== Triticum aestivum LOC606336 (Ribosomal protein L13a) ==

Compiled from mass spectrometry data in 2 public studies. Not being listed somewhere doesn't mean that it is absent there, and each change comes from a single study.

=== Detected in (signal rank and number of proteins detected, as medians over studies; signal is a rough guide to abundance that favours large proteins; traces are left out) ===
- root; rank 320 of 6100 (1 study)
- leaf; rank 560 of 4100 (1 study)

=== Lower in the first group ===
- leaves of hydroponically grown wheat seedlings (cultivar Leningradskaya 6); drought (20% PEG-6000, 8 days) vs control: 1.4x (n=3)